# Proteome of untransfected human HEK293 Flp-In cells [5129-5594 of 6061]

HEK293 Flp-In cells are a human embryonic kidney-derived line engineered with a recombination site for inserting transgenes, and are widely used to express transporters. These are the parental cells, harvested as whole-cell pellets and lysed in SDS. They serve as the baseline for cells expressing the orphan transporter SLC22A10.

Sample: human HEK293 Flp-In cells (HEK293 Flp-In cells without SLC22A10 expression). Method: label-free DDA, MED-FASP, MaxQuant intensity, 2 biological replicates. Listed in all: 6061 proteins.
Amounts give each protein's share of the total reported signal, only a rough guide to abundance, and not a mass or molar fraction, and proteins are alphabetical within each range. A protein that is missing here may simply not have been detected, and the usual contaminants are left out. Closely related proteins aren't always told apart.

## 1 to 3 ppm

| gene | protein |
| --- | --- |
| ABCB8 | Mitochondrial potassium channel ATP-binding subunit |
| ABHD3 | Phospholipase ABHD3 |
| ABI2 | Abl interactor 2 |
| ACAD10 | Acyl-CoA dehydrogenase family member 10 |
| ACAP2 | Arf-GAP with coiled-coil, ANK repeat and PH domain-containing protein 2 |
| ACBD4 | Acyl-CoA-binding domain-containing protein 4 |
| ACSM1 | Acyl-coenzyme A synthetase ACSM1, mitochondrial |
| ACTR8 | Actin-related protein 8 |
| ACY1 | Aminoacylase-1 |
| ADARB1 | Double-stranded RNA-specific editase 1 |
| ADIPOR1 | Adiponectin receptor protein 1 |
| ADNP2 | Activity-dependent neuroprotector homeobox protein 2 |
| AGA | N(4)-(beta-N-acetylglucosaminyl)-L-asparaginase |
| AGAP3 | Arf-GAP with GTPase, ANK repeat and PH domain-containing protein 3 |
| AKT3 | RAC-gamma serine/threonine-protein kinase |
| ALDH1L2 | Mitochondrial 10-formyltetrahydrofolate dehydrogenase |
| ALG14 | UDP-N-acetylglucosamine transferase subunit ALG14 |
| ALKBH1 | Nucleic acid dioxygenase ALKBH1 |
| ANKRD52 | Serine/threonine-protein phosphatase 6 regulatory ankyrin repeat subunit C |
| APBB1 | Amyloid beta precursor protein binding family B member 1 |
| APC | Adenomatous polyposis coli protein |
| APIP | Methylthioribulose-1-phosphate dehydratase |
| ARHGAP8 | Rho GTPase-activating protein 8 |
| ARID3A | AT-rich interactive domain-containing protein 3A |
| ARL6 | ADP-ribosylation factor-like protein 6 |
| ARMC8 | Armadillo repeat-containing protein 8 |
| ARSB | Arylsulfatase B |
| AS3MT | Arsenite methyltransferase |
| ASCC1 | Activating signal cointegrator 1 complex subunit 1 |
| ATL3 | Atlastin-3 |
| ATP11B | Phospholipid-transporting ATPase IF |
| ATP13A2 | Polyamine-transporting ATPase 13A2 |
| ATR | Serine/threonine-protein kinase ATR |
| B4GALT3 | Beta-1,4-galactosyltransferase 3 |
| BARD1 | BRCA1-associated RING domain protein 1 |
| BARGIN | Bargin |
| BCL2 | Apoptosis regulator Bcl-2 |
| BEND7 | BEN domain-containing protein 7 |
| BLOC1S6 | Biogenesis of lysosome-related organelles complex 1 subunit 6 |
| BOLA1 | BolA-like protein 1 |
| BRCA1 | Breast cancer type 1 susceptibility protein |
| BTN2A2 | Butyrophilin subfamily 2 member A2 |
| C11orf54 | Ester hydrolase C11orf54 |
| C1orf174 | UPF0688 protein C1orf174 |
| C2orf72 | Uncharacterized protein C2orf72 |
| CAP2 | Adenylyl cyclase-associated protein 2 |
| CAPN7 | Calpain-7 |
| CAV2 | Caveolin-2 |
| CBL | E3 ubiquitin-protein ligase CBL |
| CC2D1B | Coiled-coil and C2 domain-containing protein 1B |
| CCDC71 | Coiled-coil domain-containing protein 71 |
| CCDC77 | Coiled-coil domain-containing protein 77 |
| CCDC9 | Coiled-coil domain-containing protein 9 |
| CCNH | Cyclin-H |
| CCNYL1 | Cyclin-Y-like protein 1 |
| CD99L2 | CD99 antigen-like protein 2 |
| CDC7 | Cell division cycle 7-related protein kinase |
| CDCA3 | Cell division cycle-associated protein 3 |
| CDK5RAP2 | CDK5 regulatory subunit-associated protein 2 |
| CDK6 | Cyclin-dependent kinase 6 |
| CDO1 | Cysteine dioxygenase type 1 |
| CELSR2 | Cadherin EGF LAG seven-pass G-type receptor 2 |
| CENPM | Centromere protein M |
| CENPT | Centromere protein T |
| CENPU | Centromere protein U |
| CEP120 | Centrosomal protein of 120 kDa |
| CEP350 | Centrosome-associated protein 350 |
| CEP68 | Centrosomal protein of 68 kDa |
| CETN3 | Centrin-3 |
| CGNL1 | Cingulin-like protein 1 |
| CHEK1 | Serine/threonine-protein kinase Chk1 |
| CHPF | Chondroitin sulfate synthase 2 |
| CIAO3 | Cytosolic iron-sulfur assembly component 3 |
| CIT | Citron Rho-interacting kinase |
| CLN3 | Battenin |
| CLYBL | Citramalyl-CoA lyase, mitochondrial |
| CMTM8 | CKLF-like MARVEL transmembrane domain-containing protein 8 |
| COL4A3BP | Collagen type IV alpha-3-binding protein |
| COMMD5 | COMM domain-containing protein 5 |
| COX18 | Cytochrome c oxidase assembly protein COX18, mitochondrial |
| COX19 | Cytochrome c oxidase assembly protein COX19 |
| CTSL | Procathepsin L |
| CYB5D2 | Neuferricin |
| CYB5R4 | Cytochrome b5 reductase 4 |
| CYP2U1 | Cytochrome P450 2U1 |
| DAAM1 | Disheveled-associated activator of morphogenesis 1 |
| DACH1 | Dachshund homolog 1 |
| DAGLB | Diacylglycerol lipase-beta |
| DCAF11 | DDB1- and CUL4-associated factor 11 |
| DCP1B | mRNA-decapping enzyme 1B |
| DCP2 | m7GpppN-mRNA hydrolase |
| DCTN6 | Dynactin subunit 6 |
| DDA1 | DET1- and DDB1-associated protein 1 |
| DDAH2 | Putative hydrolase DDAH2 |
| DDHD1 | Phospholipase DDHD1 |
| DDX11/DDX11L8/DDX12P | ATP-dependent DNA helicase DDX11 |
| DDX19B | ATP-dependent RNA helicase DDX19B |
| DDX59 | Probable ATP-dependent RNA helicase DDX59 |
| DHRS1 | Dehydrogenase/reductase SDR family member 1 |
| DLX5/DLX2/DLX6/… | Homeobox protein DLX-5 |
| DNM1 | Dynamin-1 |
| DOCK11 | Dedicator of cytokinesis protein 11 |
| DOLK | Dolichol kinase |
| DPF1 | Zinc finger protein neuro-d4 |
| DSCC1 | Sister chromatid cohesion protein DCC1 |
| DUSP12 | Dual specificity protein phosphatase 12 |
| DVL3 | Segment polarity protein dishevelled homolog DVL-3 |
| DXO | Decapping and exoribonuclease protein |
| DYRK1A | Dual specificity tyrosine-phosphorylation-regulated kinase 1A |
| E2F6 | Transcription factor E2F6 |
| EFHD1 | EF-hand domain-containing protein D1 |
| EGFR | Epidermal growth factor receptor |
| EIF4ENIF1 | Eukaryotic translation initiation factor 4E transporter |
| EIPR1 | EARP and GARP complex-interacting protein 1 |
| ELP6 | Elongator complex protein 6 |
| EPHB2/EPHB1 | Ephrin type-B receptor 2 |
| ERCC6L | DNA excision repair protein ERCC-6-like |
| ERICH1 | Glutamate-rich protein 1 |
| ERVK3-1 | Endogenous retrovirus group K3 member 1 |
| ESS2 | Splicing factor ESS-2 homolog |
| F8A1 | 40-kDa huntingtin-associated protein |
| FAAP100 | Fanconi anemia core complex-associated protein 100 |
| FAM83D | Protein FAM83D |
| FANCG | Fanconi anemia group G protein |
| FAS | Tumor necrosis factor receptor superfamily member 6 |
| FBLN1 | Fibulin-1 |
| FBXW9 | F-box/WD repeat-containing protein 9 |
| FEZ2 | Fasciculation and elongation protein zeta-2 |
| FKBP15 | FK506-binding protein 15 |
| FNBP1L | Formin-binding protein 1-like |
| GAL3ST1 | Galactosylceramide sulfotransferase |
| GALM | Galactose mutarotase |
| GALNT1 | Polypeptide N-acetylgalactosaminyltransferase 1 |
| GAS1 | Growth arrest-specific protein 1 |
| GATA4 | Transcription factor GATA-4 |
| GBA2 | Non-lysosomal glucosylceramidase |
| GCFC2 | Intron Large complex component GCFC2 |
| GDE1 | Glycerophosphodiester phosphodiesterase 1 |
| GGA3 | ADP-ribosylation factor-binding protein GGA3 |
| GLIPR2 | Golgi-associated plant pathogenesis-related protein 1 |
| GMCL1 | Germ cell-less protein-like 1 |
| GMPR | GMP reductase 1 |
| GNAZ | Guanine nucleotide-binding protein G(z) subunit alpha |
| GPN2 | GPN-loop GTPase 2 |
| GPR180 | Integral membrane protein GPR180 |
| GRK2/GRK3 | Beta-adrenergic receptor kinase 1 |
| GRN | Progranulin |
| GSE1 | Genetic suppressor element 1 |
| GSTCD | Glutathione S-transferase C-terminal domain-containing protein |
| GTF2E2 | Transcription initiation factor IIE subunit beta |
| GTPBP6 | Putative GTP-binding protein 6 |
| GTSE1 | G2 and S phase-expressed protein 1 |
| HAUS2 | HAUS augmin-like complex subunit 2 |
| HAUS8 | HAUS augmin-like complex subunit 8 |
| HEATR5B | HEAT repeat-containing protein 5B |
| HECA | Headcase protein homolog |
| HERC5 | E3 ISG15--protein ligase HERC5 |
| HLCS | Biotin--protein ligase |
| HOMEZ | Homeobox and leucine zipper protein Homez |
| HOOK3 | Protein Hook homolog 3 |
| HOXA5 | Homeobox protein Hox-A5 |
| HOXC9 | Homeobox protein Hox-C9 |
| HOXD13 | Homeobox protein Hox-D13 |
| HPS6 | BLOC-2 complex member HPS6 |
| HS6ST2 | Heparan-sulfate 6-O-sulfotransferase 2 |
| HSCB | Iron-sulfur cluster co-chaperone protein HscB |
| IFITM2 | Interferon-induced transmembrane protein 2 |
| IFRD1 | Interferon-related developmental regulator 1 |
| INO80E | INO80 complex subunit E |
| INPP5A | Inositol polyphosphate-5-phosphatase A |
| INSR | Insulin receptor |
| IREB2 | Iron-responsive element-binding protein 2 |
| ITGA3 | Integrin alpha-3 |
| JMJD4 | 2-oxoglutarate and iron-dependent oxygenase JMJD4 |
| JPH1 | Junctophilin-1 |
| KAT2A | Histone acetyltransferase KAT2A |
| KBTBD6/KBTBD7 | Kelch repeat and BTB domain-containing protein 6 |
| KCTD3 | BTB/POZ domain-containing protein KCTD3 |
| KDM4A | Lysine-specific demethylase 4A |
| KHNYN | Protein KHNYN |
| KIAA1143 | Uncharacterized protein KIAA1143 |
| KIF1B | Kinesin-like protein KIF1B |
| KIF3A | Kinesin-like protein KIF3A |
| KLHL11 | Kelch-like protein 11 |
| KYAT1 | Kynurenine--oxoglutarate transaminase 1 |
| LAMA2 | Laminin subunit alpha-2 |
| LDAH | Lipid droplet-associated hydrolase |
| LETMD1 | LETM1 domain-containing protein 1 |
| LIAS | Lipoyl synthase, mitochondrial |
| LMBR1/LMBR1L | Limb region 1 protein homolog |
| LMBRD2 | G-protein coupled receptor-associated protein LMBRD2 |
| LMCD1 | LIM and cysteine-rich domains protein 1 |
| LRCH1 | Leucine-rich repeat and calponin homology domain-containing protein 1 |
| LRIF1 | Ligand-dependent nuclear receptor-interacting factor 1 |
| LRP2 | Low-density lipoprotein receptor-related protein 2 |
| LRRC8A | Volume-regulated anion channel subunit LRRC8A |
| LZTR1 | Leucine-zipper-like transcriptional regulator 1 |
| M0R2C6 | serine--tRNA ligase |
| MACO1 | Macoilin |
| MALT1 | Mucosa-associated lymphoid tissue lymphoma translocation protein 1 |
| MAP7D2 | MAP7 domain-containing protein 2 |
| MAPK13 | Mitogen-activated protein kinase 13 |
| MARCHF6 | E3 ubiquitin-protein ligase MARCHF6 |
| MARVELD1 | MARVEL domain-containing protein 1 |
| MARVELD2 | MARVEL domain-containing protein 2 |
| MBIP | MAP3K12-binding inhibitory protein 1 |
| MCEE | Methylmalonyl-CoA epimerase, mitochondrial |
| MCUB | Calcium uniporter regulatory subunit MCUb, mitochondrial |
| MEIS2/MEIS1 | Homeobox protein Meis2 |
| MET | Hepatocyte growth factor receptor |
| MIB1 | E3 ubiquitin-protein ligase MIB1 |
| MICA | MHC class I polypeptide-related sequence A |
| MICAL3 | [F-actin]-monooxygenase MICAL3 |
| MID1 | E3 ubiquitin-protein ligase Midline-1 |
| MINDY1 | Ubiquitin carboxyl-terminal hydrolase MINDY-1 |
| MINDY3 | Ubiquitin carboxyl-terminal hydrolase MINDY-3 |
| MIS12 | Protein MIS12 homolog |
| MIS18BP1 | Mis18-binding protein 1 |
| MKLN1 | Muskelin |
| MMP24OS | Protein MMP24OS |
| MOCS1 | Molybdenum cofactor biosynthesis protein 1 |
| MOCS3 | Adenylyltransferase and sulfurtransferase MOCS3 |
| MORC4 | MORC family CW-type zinc finger protein 4 |
| MOSPD1 | Motile sperm domain-containing protein 1 |
| MPC1 | Mitochondrial pyruvate carrier 1 |
| MPV17L2 | Mpv17-like protein 2 |
| MRPL52 | Large ribosomal subunit protein mL52 |
| MTERF4 | Transcription termination factor 4, mitochondrial |
| MTFMT | Methionyl-tRNA formyltransferase, mitochondrial |
| MTMR2 | Phosphatidylinositol-3,5-bisphosphate 3-phosphatase MTMR2 |
| MTR | Methionine synthase |
| MVB12A | Multivesicular body subunit 12A |
| MYCBP2 | E3 ubiquitin-protein ligase MYCBP2 |
| MYO1E | Unconventional myosin-Ie |
| MZT1 | Mitotic-spindle organizing protein 1 |
| NBEA | Neurobeachin |
| NCEH1 | Neutral cholesterol ester hydrolase 1 |
| NCOR1 | Nuclear receptor corepressor 1 |
| NDE1 | Nuclear distribution protein nudE homolog 1 |
| NDFIP1 | NEDD4 family-interacting protein 1 |
| NDUFAF5 | Arginine-hydroxylase NDUFAF5, mitochondrial |
| NEXN | Nexilin |
| NFKB2 | Nuclear factor NF-kappa-B p100 subunit |
| NFKBIB | NF-kappa-B inhibitor beta |
| NFKBIL1 | NF-kappa-B inhibitor-like protein 1 |
| NHEJ1 | Non-homologous end-joining factor 1 |
| NHLRC3 | NHL repeat-containing protein 3 |
| NR2C2AP | Nuclear receptor 2C2-associated protein |
| NR2F6 | Nuclear receptor subfamily 2 group F member 6 |
| NRCAM | Neuronal cell adhesion molecule |
| NRP2 | Neuropilin-2 |
| NSD1 | Histone-lysine N-methyltransferase, H3 lysine-36 specific |
| NSUN6 | tRNA (cytosine(72)-C(5))-methyltransferase NSUN6 |
| OSBPL3 | Oxysterol-binding protein-related protein 3 |
| OXNAD1 | Oxidoreductase NAD-binding domain-containing protein 1 |
| PAK1 | Serine/threonine-protein kinase PAK 1 |
| PANX1 | Pannexin-1 |
| PARD6B | Partitioning defective 6 homolog beta |
| PARP12 | Protein mono-ADP-ribosyltransferase PARP12 |
| PATL1 | Protein PAT1 homolog 1 |
| PCGF1 | Polycomb group RING finger protein 1 |
| PDCD7 | Programmed cell death protein 7 |
| PDK2 | [Pyruvate dehydrogenase (acetyl-transferring)] kinase isozyme 2, mitochondrial |
| PDPK1/PDPK2P | 3-phosphoinositide-dependent protein kinase 1 |
| PDRG1 | p53 and DNA damage-regulated protein 1 |
| PEX10 | Peroxisome biogenesis factor 10 |
| PEX26 | Peroxisome assembly protein 26 |
| PFKFB4 | 6-phosphofructo-2-kinase/fructose-2,6-bisphosphatase 4 |
| PHF21A | PHD finger protein 21A |
| PHKG2 | Phosphorylase b kinase gamma catalytic chain, liver/testis isoform |
| PHYH | Phytanoyl-CoA dioxygenase, peroxisomal |
| PIAS2 | E3 SUMO-protein ligase PIAS2 |
| PIK3R1 | Phosphatidylinositol 3-kinase regulatory subunit alpha |
| PITX2/PITX3 | Pituitary homeobox 2 |
| PKN3 | Serine/threonine-protein kinase N3 |
| PKNOX1/PKNOX2 | Homeobox protein PKNOX1 |
| PLCD3 | 1-phosphatidylinositol 4,5-bisphosphate phosphodiesterase delta-3 |
| PLCL2 | Inactive phospholipase C-like protein 2 |
| PLEKHA1 | Pleckstrin homology domain-containing family A member 1 |
| PNMA2 | Paraneoplastic antigen Ma2 |
| POFUT2 | GDP-fucose protein O-fucosyltransferase 2 |
| POLG2 | DNA polymerase subunit gamma-2 |
| POLR3E | DNA-directed RNA polymerase III subunit RPC5 |
| POLR3H | DNA-directed RNA polymerase III subunit RPC8 |
| POMT2 | Dolichyl-phosphate-mannose--protein mannosyltransferase |
| PPFIBP1 | Liprin-beta-1 |
| PPP1R12C | Protein phosphatase 1 regulatory subunit 12C |
| PPP2R2D | Serine/threonine-protein phosphatase 2A 55 kDa regulatory subunit B delta isoform |
| PPP2R4 | Serine/threonine-protein phosphatase 2A activator |
| PPP6R2 | Serine/threonine-protein phosphatase 6 regulatory subunit 2 |
| PRDM10 | PR domain zinc finger protein 10 |
| PROSER1 | Proline and serine-rich protein 1 |
| PRRC2B | Protein PRRC2B |
| PSENEN | Gamma-secretase subunit PEN-2 |
| PTCD2 | Pentatricopeptide repeat-containing protein 2, mitochondrial |
| PTK2 | Focal adhesion kinase 1 |
| PTPN9 | Tyrosine-protein phosphatase non-receptor type 9 |
| RAB20 | Ras-related protein Rab-20 |
| RAB27B | Ras-related protein Rab-27B |
| RAB38 | Ras-related protein Rab-38 |
| RAB39A | Ras-related protein Rab-39A |
| RANBP10 | Ran-binding protein 10 |
| RANBP6 | Ran-binding protein 6 |
| RANBP9 | Ran-binding protein 9 |
| RAPGEF6 | Rap guanine nucleotide exchange factor 6 |
| RBM4B | RNA-binding protein 4B |
| RCCD1 | RCC1 domain-containing protein 1 |
| REPIN1 | DNA-binding protein REPIN1 |
| RFX5 | DNA-binding protein RFX5 |
| RNF170 | E3 ubiquitin-protein ligase RNF170 |
| RNF25 | E3 ubiquitin-protein ligase RNF25 |
| RNF31 | E3 ubiquitin-protein ligase RNF31 |
| RP9 | Retinitis pigmentosa 9 protein |
| RPS6KA5 | Ribosomal protein S6 kinase alpha-5 |
| RPS6KB2 | Ribosomal protein S6 kinase beta-2 |
| SCRN3 | Secernin-3 |
| SDHAF2 | Succinate dehydrogenase assembly factor 2, mitochondrial |
| SEPHS2 | Selenide, water dikinase 2 |
| SH3GL2 | Endophilin-A1 |
| SIL1 | Nucleotide exchange factor SIL1 |
| SIPA1L1 | Signal-induced proliferation-associated 1-like protein 1 |
| SKA1 | SKA complex subunit 1 |
| SLC12A9 | Solute carrier family 12 member 9 |
| SLC16A10 | Monocarboxylate transporter 10 |
| SLC19A1 | Reduced folate transporter |
| SLC20A1 | Sodium-dependent phosphate transporter 1 |
| SLC25A30 | Kidney mitochondrial carrier protein 1 |
| SLC25A46 | Mitochondrial outer membrane protein SLC25A46 |
| SLC26A2 | Sulfate transporter |
| SLC2A14/SLC2A3 | Solute carrier family 2, facilitated glucose transporter member 14 |
| SLC35A3 | UDP-N-acetylglucosamine transporter |
| SLC35F6 | Solute carrier family 35 member F6 |
| SLC4A4 | Electrogenic sodium bicarbonate cotransporter 1 |
| SLC50A1 | Sugar transporter SWEET1 |
| SLC6A9 | Sodium- and chloride-dependent glycine transporter 1 |
| SLC9A1 | Sodium/hydrogen exchanger 1 |
| SLX4 | Structure-specific endonuclease subunit SLX4 |
| SMG1 | Serine/threonine-protein kinase SMG1 |
| SMG5 | Nonsense-mediated mRNA decay factor SMG5 |
| SMYD2 | N-lysine methyltransferase SMYD2 |
| SNAP47 | Synaptosomal-associated protein 47 |
| SPIRE1 | Protein spire homolog 1 |
| SSBP2/SSBP3 | Single-stranded DNA-binding protein 2 |
| SSNA1 | Microtubule nucleation factor SSNA1 |
| SSX2IP | Afadin- and alpha-actinin-binding protein |
| ST7 | Suppressor of tumorigenicity 7 protein |
| STAMBP | STAM-binding protein |
| STARD3NL | STARD3 N-terminal-like protein |
| STC2 | Stanniocalcin-2 |
| STIM2 | Stromal interaction molecule 2 |
| STING1 | Stimulator of interferon genes protein |
| STK10 | Serine/threonine-protein kinase 10 |
| SUPT20H | Transcription factor SPT20 homolog |
| SURF1 | Surfeit locus protein 1 |
| SWAP70 | Switch-associated protein 70 |
| SYTL1 | Synaptotagmin-like protein 1 |
| SZT2 | KICSTOR complex protein SZT2 |
| TACC1 | Transforming acidic coiled-coil-containing protein 1 |
| TAF1C | TATA box-binding protein-associated factor RNA polymerase I subunit C |
| TAF7 | Transcription initiation factor TFIID subunit 7 |
| TANC1 | Protein TANC1 |
| TAOK3 | Serine/threonine-protein kinase TAO3 |
| TBC1D10A | TBC1 domain family member 10A |
| TBC1D24 | TBC1 domain family member 24 |
| TCEAL4 | Transcription elongation factor A protein-like 4 |
| TDP2 | Tyrosyl-DNA phosphodiesterase 2 |
| TEAD4 | Transcriptional enhancer factor TEF-3 |
| TET1 | Methylcytosine dioxygenase TET1 |
| TMEM120A | Transmembrane protein 120A |
| TMEM131 | Transmembrane protein 131 |
| TMEM132E | Transmembrane protein 132E |
| TMEM161B | Transmembrane protein 161B |
| TMEM164 | Transmembrane protein 164 |
| TMEM177 | Transmembrane protein 177 |
| TMEM237 | Transmembrane protein 237 |
| TMEM50A | Transmembrane protein 50A |
| TMUB2 | Transmembrane and ubiquitin-like domain-containing protein 2 |
| TNFRSF10D | Tumor necrosis factor receptor superfamily member 10D |
| TP53I11 | Tumor protein p53-inducible protein 11 |
| TP53I3 | Quinone oxidoreductase PIG3 |
| TP53RK | EKC/KEOPS complex subunit TP53RK |
| TRADD | Tumor necrosis factor receptor type 1-associated DEATH domain protein |
| TRAPPC11 | Trafficking protein particle complex subunit 11 |
| TRAPPC13 | Trafficking protein particle complex subunit 13 |
| TRAPPC8 | Trafficking protein particle complex subunit 8 |
| TRIM32 | E3 ubiquitin-protein ligase TRIM32 |
| TRIM41 | E3 ubiquitin-protein ligase TRIM41 |
| TTC5 | Tetratricopeptide repeat protein 5 |
| TTYH3 | Protein tweety homolog 3 |
| TUBGCP4 | Gamma-tubulin complex component 4 |
| UACA | Uveal autoantigen with coiled-coil domains and ankyrin repeats |
| UBN1 | Ubinuclein-1 |
| UBN2 | Ubinuclein-2 |
| UCKL1 | Uridine-cytidine kinase-like 1 |
| UGGT2 | UDP-glucose:glycoprotein glucosyltransferase 2 |
| ULK3 | Serine/threonine-protein kinase ULK3 |
| UNC93B1 | Protein unc-93 homolog B1 |
| USP28 | Ubiquitin carboxyl-terminal hydrolase 28 |
| USP46 | Ubiquitin carboxyl-terminal hydrolase 46 |
| UXT | Protein UXT |
| VANGL1 | Vang-like protein 1 |
| VANGL2 | Vang-like protein 2 |
| VIPAS39 | Spermatogenesis-defective protein 39 homolog |
| VPS16 | Vacuolar protein sorting-associated protein 16 homolog |
| VRK2 | Serine/threonine-protein kinase VRK2 |
| WBP4 | WW domain-binding protein 4 |
| WDR47 | WD repeat-containing protein 47 |
| WDR59 | GATOR2 complex protein WDR59 |
| WNK2 | Serine/threonine-protein kinase WNK2 |
| WRN | Bifunctional 3'-5' exonuclease/ATP-dependent helicase WRN |
| YEATS2 | YEATS domain-containing protein 2 |
| YOD1 | Ubiquitin thioesterase OTU1 |
| ZBTB2 | Zinc finger and BTB domain-containing protein 2 |
| ZBTB48 | Zinc finger and BTB domain-containing protein 48 |
| ZBTB7A | Zinc finger and BTB domain-containing protein 7A |
| ZC3H10 | Zinc finger CCCH domain-containing protein 10 |
| ZCCHC12 | Zinc finger CCHC domain-containing protein 12 |
| ZCCHC7 | Zinc finger CCHC domain-containing protein 7 |
| ZCRB1 | Zinc finger CCHC-type and RNA-binding motif-containing protein 1 |
| ZDHHC17 | Palmitoyltransferase ZDHHC17 |
| ZDHHC18 | Palmitoyltransferase ZDHHC18 |
| ZFP64 | Zinc finger protein 64 |
| ZGPAT | Zinc finger CCCH-type with G patch domain-containing protein |
| ZKSCAN8 | Zinc finger protein with KRAB and SCAN domains 8 |
| ZMIZ2/ZMIZ1 | Zinc finger MIZ domain-containing protein 2 |
| ZNF131 | Zinc finger protein 131 |
| ZNF330 | Zinc finger protein 330 |
| ZNF444 | Zinc finger protein 444 |
| ZNF580 | Zinc finger protein 580 |
| ZNF691 | Zinc finger protein 691 |
| ZNF768 | Zinc finger protein 768 |
| ZNHIT6 | Box C/D snoRNA protein 1 |

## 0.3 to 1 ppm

| symbol | name |
| --- | --- |
| AAMDC | Mth938 domain-containing protein |
| ABRAXAS1 | BRCA1-A complex subunit Abraxas 1 |
| BCORL1 | BCL-6 corepressor-like protein 1 |
| BNIP3L | BCL2/adenovirus E1B 19 kDa protein-interacting protein 3-like |
| CARD19 | Caspase recruitment domain-containing protein 19 |
| CDC42SE2 | CDC42 small effector protein 2 |
| CES3 | Carboxylesterase 3 |
| DOCK4 | Dedicator of cytokinesis protein 4 |
| EOGT | EGF domain-specific O-linked N-acetylglucosamine transferase |
| FBRSL1 | Fibrosin like 1 |
| FCSK | L-fucose kinase |
| GGPS1 | Geranylgeranyl pyrophosphate synthase |
| IPO13 | Importin-13 |
| KANSL2 | KAT8 regulatory NSL complex subunit 2 |
| NKTR | NK-tumor recognition protein |
| R3HCC1 | R3H and coiled-coil domain-containing protein 1 |
| RNASEH1 | Ribonuclease H1 |
| RPP21 | Ribonuclease P protein subunit p21 |
| SENP1 | Sentrin-specific protease 1 |
| SKA3 | Spindle and kinetochore-associated protein 3 |
| SLC35A2 | UDP-galactose translocator |
| SLCO4C1 | Solute carrier organic anion transporter family member 4C1 |
| STK16 | Serine/threonine-protein kinase 16 |
| TAF1 | Transcription initiation factor TFIID subunit 1 |
| TBPL1 | TATA box-binding protein-like 1 |
| TOP3B | DNA topoisomerase 3-beta-1 |
| TRAPPC1 | Trafficking protein particle complex subunit 1 |
| UNC119 | Protein unc-119 homolog A |
| VMA22 | Vacuolar ATPase assembly protein VMA22 |
| VPS8 | Vacuolar protein sorting-associated protein 8 homolog |
| ZBTB9 | Zinc finger and BTB domain-containing protein 9 |
| ZHX1 | Zinc fingers and homeoboxes protein 1 |
| ZNF143 | Zinc finger protein 143 |
| ZNF146 | Zinc finger protein OZF |